**zng1 (Zinc-regulated GTPase metalloprotein activator 1), Schizosaccharomyces pombe [O74310]**

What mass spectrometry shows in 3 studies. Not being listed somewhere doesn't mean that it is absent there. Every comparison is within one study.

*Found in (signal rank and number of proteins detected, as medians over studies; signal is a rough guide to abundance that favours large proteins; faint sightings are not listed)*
cultured cells	no. 1800 of 3000 (2 studies, 1600 to 1900)

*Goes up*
phosphate-free medium for 12 h vs before starvation — Schizosaccharomyces pombe whole-cell lysates — 1.4x
phosphate-free medium for 24 h vs before starvation — Schizosaccharomyces pombe whole-cell lysates — 1.5x